== Callithrix jacchus PSIP1, PC4 and SFRS1-interacting protein isoform 2 [F7IFC4] ==

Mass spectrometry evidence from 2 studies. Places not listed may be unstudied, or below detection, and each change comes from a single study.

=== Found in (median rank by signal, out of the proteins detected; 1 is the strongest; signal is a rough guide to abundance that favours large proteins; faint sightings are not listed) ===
* testis [no. 310 of 2500 (1 study)]
* testicular peritubular cells [no. 910 of 2200 (1 study)]

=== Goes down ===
* bleomycin (25 µg/ml, 24 h, analysed after 10 days) vs DMSO vehicle — immortalized marmoset testicular peritubular cells (iMKTPC) in culture — 1.6x (n=4)